# Proteins in immunodepleted blood plasma from people with renal cell carcinoma

Blood plasma from patients with renal cell carcinoma was passed through an immunoaffinity column that removes fourteen of the most abundant plasma proteins, such as albumin, immunoglobulin G, transferrin and haptoglobin, so that less abundant proteins can be detected. The remaining proteins were digested with trypsin and identified by high-resolution tandem mass spectrometry, and their relative amounts were estimated by spectral counting.

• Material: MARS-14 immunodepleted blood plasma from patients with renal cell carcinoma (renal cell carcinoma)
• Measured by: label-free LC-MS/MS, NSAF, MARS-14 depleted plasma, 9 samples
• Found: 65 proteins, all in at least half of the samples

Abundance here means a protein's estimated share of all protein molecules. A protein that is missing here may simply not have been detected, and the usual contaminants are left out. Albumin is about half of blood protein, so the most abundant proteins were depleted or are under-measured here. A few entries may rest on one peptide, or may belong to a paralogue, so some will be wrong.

| Rank | Gene name | Accession | Amount (%) | Found in |
| --- | --- | --- | --- | --- |
| 1 | AHSG | P02765 | 8.7 | 9/9 |
| 2 | APOA2 | P02652 | 4.8 | 9/9 |
| 3 | APOA1 | P02647 | 4.6 | 9/9 |
| 4 | HPX | P02790 | 3.9 | 9/9 |
| 5 | A1BG | P04217 | 3.6 | 9/9 |
| 6 | RBP4 | P02753 | 3.1 | 9/9 |
| 7 | ORM1 | P02763 | 2.9 | 9/9 |
| 8 | IGLC1 | P0CG04 | 2.6 | 9/9 |
| 9 | SERPINA3 | P01011 | 2.6 | 9/9 |
| 10 | SERPINC1 | P01008 | 2.5 | 9/9 |
| 11 | IGKC | P01834 | 2.5 | 9/9 |
| 12 | APOC3 | P02656 | 2.5 | 9/9 |
| 13 | HP | P00738 | 2.4 | 9/9 |
| 14 | LRG1 | P02750 | 2.3 | 9/9 |
| 15 | ORM2 | P19652 | 2.2 | 9/9 |
| 16 | AZGP1 | P25311 | 2.2 | 9/9 |
| 17 | GC | P02774 | 2.1 | 9/9 |
| 18 | SAA4 | P35542 | 1.9 | 8/9 |
| 19 | AGT | P01019 | 1.7 | 9/9 |
| 20 | AMBP | P02760 | 1.7 | 9/9 |
| 21 | APOA4 | P06727 | 1.7 | 9/9 |
| 22 | SERPINF2 | P08697 | 1.6 | 9/9 |
| 23 | ALB | P02768 | 1.6 | 9/9 |
| 24 | KNG1 | P01042 | 1.6 | 9/9 |
| 25 | VTN | P04004 | 1.5 | 9/9 |
| 26 | APOC2 | P02655 | 1.4 | 6/9 |
| 27 | IGHA1 | P01876 | 1.4 | 9/9 |
| 28 | ITIH2 | P19823 | 1.3 | 9/9 |
| 29 | CP | P00450 | 1.3 | 9/9 |
| 30 | LUM | P51884 | 1.2 | 9/9 |
| 31 | AFM | P43652 | 1.1 | 9/9 |
| 32 | APOE | P02649 | 1.1 | 9/9 |
| 33 | A2M | P01023 | 1.1 | 9/9 |
| 34 | APOC1 | P02654 | 1.1 | 5/9 |
| 35 | PON1 | P27169 | 0.97 | 9/9 |
| 36 | APOD | P05090 | 0.93 | 6/9 |
| 37 | CLU | P10909 | 0.92 | 9/9 |
| 38 | ITIH1 | P19827 | 0.87 | 9/9 |
| 39 | ITIH4 | Q14624 | 0.84 | 9/9 |
| 40 | PGLYRP2 | Q96PD5 | 0.83 | 9/9 |
| 41 | APCS | P02743 | 0.8 | 9/9 |
| 42 | C9 | P02748 | 0.71 | 9/9 |
| 43 | SERPINA6 | P08185 | 0.65 | 8/9 |
| 44 | CFB | P00751 | 0.61 | 9/9 |
| 45 | GSN | P06396 | 0.57 | 9/9 |
| 46 | IGHM | P01871 | 0.5 | 7/9 |
| 47 | CPN2 | P22792 | 0.5 | 9/9 |
| 48 | SERPIND1 | P05546 | 0.46 | 8/9 |
| 49 | SERPING1 | P05155 | 0.42 | 6/9 |
| 50 | SERPINA7 | P05543 | 0.37 | 8/9 |
| 51 | C3 | P01024 | 0.35 | 9/9 |
| 52 | C7 | P10643 | 0.34 | 7/9 |
| 53 | C4A | P0C0L4 | 0.32 | 8/9 |
| 54 | FN1 | P02751 | 0.31 | 9/9 |
| 55 | CFI | P05156 | 0.31 | 7/9 |
| 56 | TF | P02787 | 0.3 | 8/9 |
| 57 | PZP | P20742 | 0.29 | 6/9 |
| 58 | APOL1 | O14791 | 0.24 | 6/9 |
| 59 | LGALS3BP | Q08380 | 0.22 | 6/9 |
| 60 | C2 | P06681 | 0.17 | 8/9 |
| 61 | APOB | P04114 | 0.16 | 9/9 |
| 62 | C4B | P0C0L5 | 0.15 | 6/9 |
| 63 | C1RL | Q9NZP8 | 0.13 | 5/9 |
| 64 | ITIH3 | Q06033 | 0.094 | 5/9 |
| 65 | POTEF | A5A3E0 | 0.04 | 6/9 |

The top of the list is dominated by classic liver-secreted plasma proteins: apolipoproteins, protease inhibitors of the serpin family, transport proteins such as hemopexin, retinol-binding protein 4 and vitamin D-binding protein, and acute-phase glycoproteins such as alpha-1-acid glycoprotein and alpha-1-antichymotrypsin. Several proteins the column is designed to remove, including albumin, apolipoproteins A-I and A-II, haptoglobin and alpha-1-acid glycoprotein, are still detected because depletion is incomplete, so their ranks understate their true plasma levels.